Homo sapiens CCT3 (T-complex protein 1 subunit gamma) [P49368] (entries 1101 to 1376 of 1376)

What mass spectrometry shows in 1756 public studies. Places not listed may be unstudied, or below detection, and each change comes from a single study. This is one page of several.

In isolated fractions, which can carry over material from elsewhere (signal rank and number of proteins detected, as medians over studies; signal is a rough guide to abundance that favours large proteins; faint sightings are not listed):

* pancreatic cancer stem cells, culture medium: #160 of 1400 (1 study)
* Caco-2 cells, extracellular vesicles: #180 of 1700 (1 study)
* HEK293T cells, culture medium: #180 of 1600 (1 study)
* HEK293 cells, culture medium: #200 of 1900 (2 studies, 120 to 270)
* IMR-5 cells, plasma membrane: #300 of 4500 (1 study)
* substantia nigra pars compacta, neuromelanin granules: #160 of 1200 (1 study)
* RPMI 8226 cells, cell surface: #240 of 2900 (2 studies, 240 to 250)
* pancreatic cancer cells, culture medium: #170 of 1300 (1 study)
* BV-173 cells, cell surface: #230 of 2500 (1 study)
* A549 cells, late endosomes (Homo sapiens with Influenza A virus): #390 of 7200 (1 study)
* glioblastoma cells, culture medium: #220 of 2300 (2 studies, 190 to 260)
* endothelial cells, extracellular vesicles: #160 of 1100 (1 study)
* HCT116 cells, nucleus: #260 of 3100 (4 studies, 100 to 650)
* pancreatic cancer cell lines, nucleus: #260 of 2800 (1 study)
* MDA-MB-231 cells, extracellular vesicles: #200 of 1800 (7 studies, 56 to 360)
* SH-SY5Y cells, extracellular neuromelanin-like granules: #210 of 1900 (1 study)
* Man-13 embryonic stem cells, culture medium: #230 of 2300 (1 study)
* K562 cells, SMA-resistant membranes: #130 of 710 (1 study)
* A431 cells, culture medium: #170 of 1100 (1 study)
* SK-N-BE(2)-C cells, plasma membrane: #350 of 4900 (1 study)
* SUP-B15 cells, cell surface: #240 of 2300 (1 study)
* HCT116 cells, mitochondria: #270 of 2700 (1 study)
* JEG-3 cells, extracellular vesicles: #210 of 1600 (1 study)
* lung fibroblasts, extracellular matrix: #150 of 850 (1 study)
* SH-SY5Y cells, cell surface: #250 of 2300 (1 study)
* HEK293 cells, mitochondria: #280 of 2900 (7 studies, 39 to 570)
* COLO 205 cells, culture medium: #250 of 2200 (1 study)
* C91/PL cells, virions (Homo sapiens with Human T-lymphotropic virus 1): #240 of 2100 (1 study)
* MDA-MB-231 cells, sheddome supernatant: #240 of 2100 (1 study)
* breast adipose tissue, extracellular vesicles: #250 of 2300 (1 study)
* AC16 cells, extracellular vesicles: #240 of 2000 (1 study)
* appendix, lysosome-enriched fraction: #240 of 2100 (1 study)
* HEK293 cells, polysome fractions 9-10: #290 of 2900 (1 study)
* HAP1 cells, mitochondria: #280 of 2700 (1 study)
* Kelly cells, plasma membrane: #320 of 3400 (1 study)
* PC-3 cells, extracellular vesicles: #260 of 2300 (2 studies, 250 to 280)
* HL-60 cells, SMA-resistant membranes: #210 of 1400 (1 study)
* placental mesenchymal stromal cells, extracellular vesicles: #170 of 880 (1 study)
* induced pluripotent stem cells, culture medium: #220 of 1600 (1 study)
* circulating angiogenic cells, culture medium: #190 of 1100 (1 study)
* cardiac progenitor cells, extracellular vesicles: #190 of 1100 (1 study)
* myotubes, culture medium: #290 of 2500 (1 study)
* IGR37 cells, insoluble secretome fraction: #120 of 420 (1 study)
* liver, microsomes: #360 of 3800 (1 study)
* U2OS cells, mitochondrial membranes: #350 of 3600 (1 study)
* glioblastoma cells, mitochondria-associated membranes: #510 of 7500 (1 study)
* activated naive B cells, cytoplasm: #140 of 560 (1 study)
* umbilical vein endothelial cells, mitochondria (Homo sapiens with Acinetobacter baumannii): #300 of 2600 (1 study)
* fibroblasts, culture medium: #220 of 1300 (1 study)
* SH-SY5Y cells, plasma membrane: #400 of 4600 (1 study)
* bone marrow mesenchymal stromal cells, culture medium: #260 of 1900 (1 study)
* HUVEC, extracellular matrix deposit: #250 of 1700 (1 study)
* dental pulp stem cells, culture medium: #290 of 2300 (1 study)
* NCCIT cells, membranes: #350 of 3400 (1 study)
* brain microvessels, microvessels: #240 of 1600 (1 study)
* BEL-1 cells, cell surface: #290 of 2300 (1 study)
* U2OS cells, nucleus: #340 of 3100 (1 study)
* NLF cells, plasma membrane: #400 of 4300 (1 study)
* KU812 cells, RNA-binding proteome: #230 of 1400 (1 study)
* HEK293T cells, polyG inclusions: #140 of 520 (1 study)
* HEK293 cells, nucleoplasm: #380 of 3700 (2 studies, 320 to 430)
* neuroblastoma tumoroids, culture medium: #220 of 1200 (1 study)
* U2OS cells, SDS-insoluble fraction: #200 of 1000 (1 study)
* TOM-1 cells, cell surface: #300 of 2300 (1 study)
* cancer-associated myofibroblasts, culture medium: #200 of 1000 (1 study)
* BxPC-3 cells, culture medium: #330 of 2600 (1 study)
* myoblasts, membranes: #360 of 3000 (1 study)
* CD8+ T cells, extracellular vesicles: #160 of 580 (1 study)
* REH cells, cell surface: #320 of 2300 (1 study)
* platelets, secretome: #290 of 1900 (1 study)
* iPSC-derived astrocytes, culture medium: #380 of 3100 (1 study)
* KBM-7 cells, chromatin: #380 of 3200 (1 study)
* cerebral organoids, extracellular vesicles: #240 of 1300 (1 study)
* HS-5 cells, culture medium: #300 of 1900 (1 study)
* MM.1S cells, cell surface: #370 of 2900 (1 study)
* endometrial tumor, extracellular vesicles: #210 of 900 (1 study)
* keratinocytes, integrin adhesion complexes: #260 of 1500 (1 study)
* HEK293F cells, microsomes: #410 of 3500 (1 study)
* HEK293 cells, nucleus: #240 of 1200 (1 study)
* retina, RIPA buffer extract: #470 of 4600 (1 study)
* neuroblastoma xenograft, plasma membrane: #460 of 4300 (1 study)
* HaCaT cells, culture medium: #230 of 1100 (1 study)
* blood plasma, depleted of abundant proteins: #400 of 3100 (2 studies, 190 to 600)
* 3D bone model, culture medium: #340 of 2300 (1 study)
* umbilical vein endothelial cells, mitochondria: #390 of 2900 (1 study)
* BEAS-2B cells, nucleus: #440 of 3600 (1 study)
* MCF10A cells, extracellular vesicles: #290 of 1500 (2 studies, 240 to 340)
* Huh7 cells, nucleus: #480 of 4200 (1 study)
* SEM cells, cell surface: #360 of 2400 (1 study)
* ASC52telo cells, extracellular vesicles: #460 of 3700 (1 study)
* HEK293 cells, exported nanoparticle-condensate complexes: #380 of 2500 (1 study)
* retinal pigment epithelium, mitochondria-enriched fraction: #480 of 4100 (1 study)
* HEK293T cells, lysosomes: #390 of 2700 (1 study)
* THP-1 macrophages, culture medium: #250 of 1100 (2 studies)
* mammary epithelial cells, ribosomes: #220 of 880 (1 study)
* SW480 cells, culture medium: #460 of 3700 (2 studies, 160 to 760)
* HEK293 cells, polysome fractions 11-20: #360 of 2300 (1 study)
* platelets, extracellular vesicles: #220 of 810 (1 study)
* hemodialysis filter membrane eluate, eluate: #250 of 1000 (1 study)
* regulatory T cells, extracellular vesicles: #230 of 840 (1 study)
* lung, extracellular vesicles: #340 of 1800 (1 study)
* fibroblasts, mitochondria-enriched membranes: #440 of 3100 (1 study)
* mesenchymal stromal cells, extracellular vesicles: #380 of 2200 (1 study)
* brain white matter, myelin: #560 of 4600 (1 study)
* RPE1 cells, chromatin: #560 of 4600 (1 study)
* HEK293F cells, nucleus: #600 of 5100 (1 study)
* HBEC34-KT cells, culture medium: #310 of 1400 (1 study)
* LS1034 cells, culture medium: #640 of 5700 (1 study)
* prefrontal cortex, large extracellular vesicles: #280 of 1100 (1 study)
* T24 cells, extracellular matrix: #250 of 880 (1 study)
* amniotic fluid, extracellular vesicles: #550 of 4100 (2 studies, 380 to 710)
* WI-26 fibroblasts, culture medium: #380 of 2000 (1 study)
* U2OS cells, microtubule-enriched residue: #460 of 2800 (1 study)
* breast cancer cell lines, culture medium: #330 of 1500 (1 study)
* HEK293F cells, sucrose cushion pellet: #400 of 2000 (1 study)
* blood plasma, extracellular vesicles: #300 of 1200 (6 studies, 140 to 600)
* keratinocytes, culture medium: #360 of 1600 (1 study)
* SH-SY5Y cells, mitochondria: #480 of 3000 (1 study)
* stem cells from human exfoliated deciduous teeth, culture medium: #410 of 2100 (1 study)
* A549 cells, culture medium: #480 of 2900 (2 studies, 260 to 700)
* HEK293T cells, mitochondria: #470 of 2800 (1 study)
* metastatic melanoma tissue, extracellular vesicles: #700 of 6000 (1 study)
* THP-1 cells, culture medium: #400 of 2000 (1 study)
* neutrophils, cytosol: #360 of 1500 (1 study)
* nasal epithelial cells, mucus: #580 of 4000 (1 study)
* Caco-2 cells, membranes: #470 of 2600 (1 study)
* HepG2 cells, culture medium: #310 of 1100 (1 study)
* HF-TERT fibroblasts, cell surface (Homo sapiens with human cytomegalovirus): #380 of 1700 (1 study)
* bronchial epithelial cells, mucus: #590 of 4000 (1 study)
* skin, cellular extract: #360 of 1500 (1 study)
* glomerulus, cellular fraction: #450 of 2300 (1 study)
* H1299 cells, nuclear inclusions: #540 of 3300 (1 study)
* cerebral cortex, insoluble fraction: #330 of 1200 (1 study)
* bronchoalveolar lavage fluid, depleted of abundant proteins: #390 of 1700 (1 study)
* lung adenocarcinoma cell lines, membranes: #450 of 2200 (1 study)
* plasma cells, cell surface: #580 of 3500 (1 study)
* AsPC-1 cells, culture medium: #360 of 1300 (1 study)
* induced pluripotent stem cells, mitochondria-enriched membranes: #590 of 3300 (1 study)
* retina, lysis buffer extract: #680 of 4400 (1 study)
* hippocampus, RIPA buffer extract: #670 of 4200 (1 study)
* hippocampus, lysis buffer extract: #680 of 4300 (1 study)
* stomach, ultrafiltrate below 10 kDa: #430 of 1700 (1 study)
* RT4 cells, amyloid fraction: #370 of 1300 (1 study)
* HAP1 cells, nucleus: #510 of 2400 (1 study)
* MIA PaCa-2 cells, soluble fraction: #470 of 2000 (1 study)
* liver, low-speed pellet: #630 of 3600 (1 study)
* MRC-5 cells, membranes: #560 of 2800 (1 study)
* substantia nigra, neuromelanin granules: #450 of 1800 (1 study)
* HEK293 cells, chromatin: #740 of 4500 (1 study)
* kidney tubulointerstitium, extracellular matrix-enriched fraction: #450 of 1500 (1 study)
* SK-N-AS cells, plasma membrane: #770 of 4400 (1 study)
* myeloma plasma cells, cell surface: #520 of 2000 (1 study)
* K562 cells, mitochondria insoluble fraction: #610 of 2700 (1 study)
* adipocytes, culture medium: #470 of 1600 (1 study)
* aorta, whole extract: #530 of 2000 (1 study)
* ascites, extracellular vesicles: #580 of 2400 (2 studies, 470 to 700)
* aorta, heparin cation exchange peak: #550 of 1900 (1 study)
* lung, soluble fraction: #610 of 2300 (1 study)
* K562 cells, mitochondria: #710 of 3100 (1 study)
* ARPE-19 cells, early endosomes: #640 of 2600 (1 study)
* brain, sarkosyl-insoluble fraction: #650 of 2500 (1 study)
* Jurkat cells, nucleus: #570 of 1900 (1 study)
* P493-6 cells, membranes: #710 of 2700 (1 study)
* NCI-H358 cells in decellularized lung scaffold, extracellular matrix extract (Homo sapiens with Rattus norvegicus): #790 of 3000 (1 study)
* foreskin fibroblasts, nucleus: #1000 of 4500 (1 study)
* HEK293 cells, Sarkosyl-soluble fraction: #960 of 3300 (1 study)

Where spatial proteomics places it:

* cytoplasm: MRC-5 cells, fibroblasts, HCT116 cells
* cytosol: NCI-H1568 cells, NCI-H1975 cells, NCI-H2009 cells, NCI-H727 cells, HFFF2 cells, THP-1 cells, iNeurons

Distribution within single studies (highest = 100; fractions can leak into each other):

* U-937 cells 100, HEL92.1.7 cells 99, EOL-1 cells 98, PLB-985 cells 95, down to ML-2 cells 36
* MDA-MB-231 cells extracellular vesicles 100, ZR-75 cells extracellular vesicles 32, MDA-MB-453 cells extracellular vesicles 23, MCF7 cells extracellular vesicles 7
* fractions of trophectoderm stem cells: whole 100, extracellular vesicles 88, nanovesicles 11
* Jurkat cells 100, HEK293T cells 87, CAL-33 cells 75, SK-N-AS cells 46
* K562 cells 100, A431 cells 90, Jurkat cells 85, NCI-H1975 cells 74, down to MCF7 cells 45
* PANC-1 cells 100, PANC-1 and stellate cell co-culture 81, pancreatic stellate cells 10
* PANC-1 cells 100, PANC-1 and stellate cell co-culture 90, pancreatic stellate cells 24
* ES-2 cells 100, IGROV1 cells 81, JHOC-5 cells 79, OVSAHO cells 78, down to A2780 cells 42
* reticulocytes 100, bone marrow reticulocytes 60, red blood cells 45
* fractions of HEK293T cells: microsomes 100, whole 70, REEP5-positive ER membrane vesicles 47
* fractions of HEK293T cells: microsomes 100, whole 65, SEC61b-positive ER membrane vesicles 50

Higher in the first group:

* primary B cells isolated from human peripheral blood and cultured; EBV infection (4 days) vs uninfected: 1.5× (n=3)
* human Calu-3 cells; SARS-CoV-2 infection (24 h) vs mock: 1.8× (n=3)
* human cerebral organoids derived from stem cells; day 120 vs day 0 of differentiation: 1.3× (n=4)
* extracellular vesicles isolated from the interstitium of human colon tissue; colon tumour vs non-tumour mucosa: 1.8× (n=10)
* urea-soluble insoluble fraction of human HEK293 cells transfected with huntingtin exon 1 constructs; Httex1 72Q-GFP vs GFP alone: 2.1× (n=3)
* human HEK293T cells; MG132 vs DMSO in cysteine-free medium: 2.4× (n=4)
* hepatic progenitor cells (day 9 of differentiation) derived from human embryonic stem cells; HNF4A DNA-binding domain deletion vs wild type, at day 9: 2.6× (n=4)
* hepatic progenitor cells (day 9 of differentiation) derived from human embryonic stem cells; HNF4A SUMO consensus motif mutant (K365R, D367A) vs wild type, at day 9: 2.3× (n=4)
* immature hepatocytes (day 16 of differentiation) derived from human embryonic stem cells; HNF4A DNA-binding domain deletion vs wild type, at day 16: 2.9× (n=4)
* human induced pluripotent stem cells 201B7 vs human dermal fibroblasts HDF1388 in culture; iPSC 201B7 vs parental dermal fibroblasts: 1.6× (n=3)
* small extracellular vesicles from the supernatant of human iPSC-derived astrocytes; JC polyomavirus infection (day 28) vs mock infection: 1.7× (n=4)
* human K029A melanoma cells; chronic BRAF-inhibitor resistant vs parental, both DMSO-treated: 1.5× (n=3)
* lysosomes isolated by Lyso-IP from human K562 CRISPRi cells (total lysosomal extract); ATP6V1E1 knockdown vs non-targeting control: 1.6× (n=3)
* surgically resected lung tissue from lung adenocarcinoma patients; lung adenocarcinoma vs matched adjacent normal lung: 1.6× (n=22)
* human induced pluripotent stem cell-derived retinal pigment epithelium monolayers; 48 h after enzymatic dissociation vs undissociated monolayer: 1.4× (n=3)
* skin biopsies of human volunteers and psoriasis patients; psoriatic lesional skin vs healthy skin: 1.5× (n=5)
* urine of people in living kidney transplantation; recipients 4 weeks after transplantation vs donors before transplantation: 2.4× (n=23)

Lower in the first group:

* sorted CD14++CD16- classical blood monocytes of adults; ARDS vs healthy control: 1.6× (n=4)
* human bone marrow reticulocytes vs human circulating reticulocytes isolated from peripheral blood; bone marrow (immature) reticulocytes vs circulating reticulocytes: 1.7× (n=4)
* conditioned basal media from primary human coronary artery smooth muscle cells; L37AY40A mutant anastellin (30 µM, 24 h) vs untreated: 3.9× (n=3)
* human neocortex-derived neuroepithelial stem cell cultures; 30 days of differentiation vs undifferentiated stem cells: 1.7× (n=3)
* human neocortex-derived neuroepithelial stem cell cultures; 60 days of differentiation vs undifferentiated stem cells: 2× (n=3)
* human neocortex-derived neuroepithelial stem cell cultures; 90 days of differentiation vs undifferentiated stem cells: 2× (n=3)
* human neocortex-derived neuroepithelial stem cell cultures; 120 days of differentiation vs undifferentiated stem cells: 1.9× (n=2)
* conditioned medium of human DiFi colorectal cancer cells; 3D bioreactor vs 2D plate culture, exomeres: 2.2× (n=3)
* conditioned medium of human DiFi colorectal cancer cells; 3D bioreactor vs 2D plate culture, supermeres: quantified only in Supermere 2D (n=3)
* human HEK293 cells; MRPS27 knockout vs wild type: 1.6× (n=4)
* human HEK293T cells; cPDS vs untreated: 1.6× (n=5)
* human induced pluripotent stem cells undergoing hepatogenic differentiation; day 12 of hepatogenic differentiation vs day 0 undifferentiated: 1.9× (n=4)
* human induced pluripotent stem cells undergoing hepatogenic differentiation; day 12 of HC3X differentiation vs day 0 undifferentiated: 2.3× (n=4)
* human induced pluripotent stem cells undergoing hepatogenic differentiation; day 20 of HC3X differentiation vs day 0 undifferentiated: 2.5× (n=4)
* induced hepatocytes differentiated from human iPSCs in culture vs human induced pluripotent stem cells; induced hepatocytes vs iPSCs, both control: 1.7× (n=5)
* H9 human embryonic stem cells differentiating into induced neurons by NGN2 induction; day 4 vs day 0 of neuronal differentiation: 1.3× (n=2)
* H9 human embryonic stem cells differentiating into induced neurons by NGN2 induction; day 6 vs day 0 of neuronal differentiation: 1.5× (n=2)
* human induced pluripotent stem cells differentiated into keratinocytes in culture; day 17 of differentiation vs day 0: 1.6× (n=5)
* human Ff-I01 iPSCs differentiated into hepatocyte-like cells in 2D culture; day 7 of differentiation vs day 0 iPSCs: 1.5× (n=3)
* human Ff-I01 iPSCs differentiated into hepatocyte-like cells in 2D culture; day 9 of differentiation vs day 0 iPSCs: 1.5× (n=3)
* human Ff-I01 iPSCs differentiated into hepatocyte-like cells in 2D culture; day 11 of differentiation vs day 0 iPSCs: 1.8× (n=3)
* human Ff-I01 iPSCs differentiated into hepatocyte-like cells in 2D culture; day 13 of differentiation vs day 0 iPSCs: 2.5× (n=3); this study has 2 more such comparisons
* immortalized human KM155C25 skeletal muscle satellite cells; differentiation day 3 (72 h) vs proliferating myoblasts (day -1): 1.5× (n=3)
* immortalized human KM155C25 skeletal muscle satellite cells; differentiation day 4 (96 h) vs proliferating myoblasts (day -1): 1.6× (n=3)
* human MDA-MB-231 breast cancer cells; NEDD4 siRNA knockdown vs control siRNA: 1.5× (n=3)
* human MDA-MB-231 breast cancer cells; palbociclib (7 days) vs DMSO, in serum-containing medium: 1.4× (n=2)
* mitochondria isolated from COX4I1-knockout human MOLM-13 leukemia cells; wild-type COX4I1 cDNA vs empty vector: 1.3× (n=3)
* human erythrocytes isolated from peripheral blood vs human circulating reticulocytes isolated from peripheral blood; erythrocytes vs circulating reticulocytes: 1.8× (n=4)
* human ReNcell neural stem cells differentiated into neurons; day 3 vs day 0 of neuronal induction, 2D culture: 1.4× (n=2)
* human ReNcell neural stem cells differentiated into neurons; day 8 vs day 0 of neuronal induction, 2D culture: 1.5× (n=2)
* human ReNcell neural stem cells differentiated into neurons; day 18 vs day 0 of neuronal induction, 2D culture: 1.5× (n=2)
* human SH-SY5Y neuroblastoma cells; differentiated vs undifferentiated, wild type: 1.6× (n=3)
* skin tape strips from adults with moderate-to-severe atopic dermatitis, abrocitinib arm; abrocitinib 4 weeks vs before treatment, lesional skin: 1.7× (n=11)
* formalin-fixed paraffin-embedded soft tissue sarcoma tumours from patients; leiomyosarcoma vs undifferentiated pleomorphic sarcoma: 1.5× (n=10)
* human SW620 colorectal cancer cells; oxaliplatin vs untreated, both with OGT knockdown: 1.7× (n=3)
* human WaGa Merkel cell carcinoma cells; TA shRNA knockdown vs no knockdown, both with doxycycline for 9 days: 1.7× (n=3)
* human WaGa Merkel cell carcinoma cells; TA shRNA knockdown vs wild type (10 days): 1.6× (n=3)

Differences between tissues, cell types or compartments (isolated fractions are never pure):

* guanidine-HCl extracts of thoracic aortic aneurysm tissue from patients; anion exchange early peak vs protein extract: 2.4× lower (n=3)
* guanidine-HCl extracts of thoracic aortic aneurysm tissue from patients; anion exchange late peak vs early peak: 2.6× higher (n=3)
* Homo sapiens blood plasma; extracellular vesicles vs neat plasma: 2× higher (n=2, technical repeats)
* extracellular vesicles isolated by density gradient from postmortem brain tissue of individuals with Alzheimer's disease; density fraction 4 (endo-lysosomal-enriched EVs) vs fraction 1 (plasma membrane-enriched EVs): 1.5× higher (n=8)
* extracellular vesicles isolated by density gradient from postmortem brain tissue of individuals with Alzheimer's disease; density fraction 7 (mitochondria-enriched EVs) vs fraction 4 (endo-lysosomal-enriched EVs): 1.5× lower (n=8)
* archival FFPE triple-negative breast cancer tissue, laser-microdissected cellular neighborhoods; immune-enriched vs tumor-enriched cellular neighborhood: 1.6× lower (n=4)
* Homo sapiens cardiac progenitor cells extracellular vesicles; P1 subpopulation vs unfractionated bulk sEVs: 1.5× lower (n=4)
* Homo sapiens CD4+ T cells; nucleus vs cytosol, resting cells: 3.5× lower (n=3)
* Homo sapiens CD4+ T cells; membrane/organelle fraction vs cytosol, resting cells: 2.5× lower (n=3)
* Homo sapiens cultured cells; nucleus vs cytoplasm in mock-infected cells: 5.1× lower (n=4)
* conditioned medium of human DiFi colorectal cancer cells; exomeres vs extracellular vesicle pellet, 3D culture: 2.8× lower (n=3)
* conditioned medium of human DiFi colorectal cancer cells; supermeres vs extracellular vesicle pellet, 3D culture: quantified only in EV pellet 3D (n=3)
* Homo sapiens foreskin fibroblasts; nuclear vs cytoplasmic fraction, mock-infected: 3.2× lower (n=3)
* Homo sapiens; tumor cell regions vs cancer-associated fibroblast regions: 1.6× higher (n=3)
* Homo sapiens HEK293F cells; nuclear fraction vs cytoplasmic fraction: 5.7× lower (n=4)
* human HEK293T cells expressing cleavable epitope-tagged REEP5; microsomes vs cell lysate: 1.3× higher (n=3)
* Homo sapiens; liver sinusoidal endothelial cells vs hepatocytes: 2.1× higher (n=3)
* Homo sapiens; MCF-7 vs HEK293 cells: 2× lower (n=3)
* Homo sapiens extracellular vesicles; MDA-MB-231 exosomes vs MCF7 exosomes: 12× higher (n=4)
* extracellular vesicles from human MDA-MB-231 breast cancer cells; MoVes vs small EVs: 1.7× lower (n=3)
* Homo sapiens extracellular vesicles; MDA-MB-453 exosomes vs MCF7 exosomes: 3.2× higher (n=4)
* human neural stem cells; nucleus vs whole cell input: 1.7× higher (n=4)
* Homo sapiens; hSYN1::dTomato+ neurons vs SOX2::EGFP+ progenitors at day 60: 1.4× higher (n=3)
* Homo sapiens prefrontal cortex; large EVs vs small EVs, both from non-demented controls: 3.3× higher (n=3, technical repeats)
* Homo sapiens; red blood cells vs dermal interstitial fluid: 9.3× higher (n=5)
* Homo sapiens; tumor cell compartment vs stroma compartment, primary tumor: 5.1× higher (n=12)
* formalin-fixed paraffin-embedded mid-gestation human fetal brain tissue (14-16 gestational weeks); spinal cord vs cerebral cortex: 1.5× lower (n=6)
* human SW480 colorectal cancer cells; small extracellular vesicles vs cell lysate: 2.5× lower (n=3)
* human SW480 colorectal cancer cells; large extracellular vesicles vs cell lysate: 2.6× lower (n=3)
* human SW620 colorectal cancer cells; small extracellular vesicles vs cell lysate: 3.5× lower (n=3)
* human SW620 colorectal cancer cells; large extracellular vesicles vs cell lysate: 1.8× lower (n=3)
* Homo sapiens trophectoderm stem cells; extruded nanovesicles vs whole cell lysate: 8.7× lower (n=5)

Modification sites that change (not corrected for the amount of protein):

* K425 acetylation (P49368): human HAP1 cells; HDAC3 knockout with catalytically inactive HDAC3 vs wild type: 1.6× lower (n=3)
* K78 ubiquitination (diGly remnant on lysine) (P49368): human SH-SY5Y cells; CCNF knockout vs wild type: 1.5× higher (n=4)
* K78 ubiquitination (GlyGly on lysine) (P49368): human TMD8 B-cell lymphoma cells expressing analog-sensitive CSK-T266G; 3-IB-PP1 (15 min) vs DMSO: 3.8× higher (n=3)
* S244 phosphorylation (P49368): human cardiac myocytes (HCM) in culture; 10% serum (10 min) vs untreated: 24× lower (n=4)
* S244 phosphorylation (P49368): human DLD-1 cells; 10% serum (10 min) vs untreated: 28× higher (n=4)
* S252 phosphorylation (P49368): human foreskin fibroblast HFF-1 cells; monkeypox virus infection (24 h) vs mock: quantified only in MPXV 24 h (n=5)
* S252 phosphorylation (P49368): human MIA PaCa-2 pancreatic cancer cells; MRTX1257 (24 h) vs DMSO: 2.1× higher (n=4)
* S252 phosphorylation (P49368): human MM.1S multiple myeloma cells; 18 nM carfilzomib (24 h) vs DMSO: 19× higher (n=3)
* S252 phosphorylation (P49368): human retinal pigment epithelial cells; okadaic acid vs untreated: 1.4× higher (n=3)
* S534 phosphorylation (P49368): human PANC-1 pancreatic carcinoma cells; vvDD-IL2 vaccinia virus infection vs mock: 6.4× higher (n=4)
* T459 phosphorylation (P49368): human cardiac myocytes (HCM) in culture; 10% serum (10 min) vs untreated: 2.8× lower (n=4)